CSN2 (Beta-casein) in Bos taurus

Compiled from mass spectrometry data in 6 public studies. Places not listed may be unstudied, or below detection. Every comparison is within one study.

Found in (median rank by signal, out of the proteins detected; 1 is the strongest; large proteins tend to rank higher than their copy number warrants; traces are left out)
- kefir (microbial community with Bos taurus) | rank 1 of 390 (1 study)
- Brie cheese (microbial community with Bos taurus) | rank 7 of 1400 (1 study)
- sour cream (microbial community with Bos taurus) | rank 6 of 400 (1 study)
- cottage cheese (microbial community with Bos taurus) | rank 8 of 700 (1 study)
- yogurt (microbial community with Bos taurus) | rank 8 of 580 (1 study)
- milk | rank 7 of 400 (3 studies, 5 to 19)
- milk (Bos mutus with Bos taurus) | rank 14 of 410 (1 study)
- kidney | rank 1500 of 5200 (1 study)

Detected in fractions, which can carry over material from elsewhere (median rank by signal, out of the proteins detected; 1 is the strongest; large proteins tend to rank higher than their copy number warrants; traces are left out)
- milk, extracellular vesicles | rank 6 of 500 (2 studies, 5 to 7)
- infant formula, extracellular vesicles | rank 8 of 480 (1 study)

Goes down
- 5 days of high-intensity feed restriction vs before restriction [skimmed milk of mid-lactation Holstein cows]: 1.5x (n=8)